TG 18:1_19:1_18:2

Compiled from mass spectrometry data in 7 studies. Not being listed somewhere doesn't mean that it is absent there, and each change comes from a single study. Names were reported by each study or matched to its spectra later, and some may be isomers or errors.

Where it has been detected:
- liver (Mus musculus)  2 studies
- MIA PaCa-2 cells (Homo sapiens)  1 study
- PANC-1 cells (Homo sapiens)  1 study
- white adipose tissue (Homo sapiens)  1 study
- adrenal gland (Mus musculus)  1 study
- brown adipose tissue (Mus musculus)  1 study
- ear skin (Mus musculus)  1 study
- eye (Mus musculus)  1 study
- kidney (Mus musculus)  1 study
- skeletal muscle (Mus musculus)  1 study
- small intestine (Mus musculus)  1 study
- testis (Mus musculus)  1 study
- white adipose tissue (Mus musculus)  1 study
- lung airways (Mus musculus)  1 study
- adipose tissue (Mus musculus)  1 study
- CD8+ T cells (Mus musculus)  1 study
- perigonadal white adipose tissue (Mus musculus)  1 study
- brain (Mus musculus)  1 study

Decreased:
- house dust mite sensitization vs saline, filtered air [microdissected lung airways of adult male BALB/c mice]: 1.7× (n=8)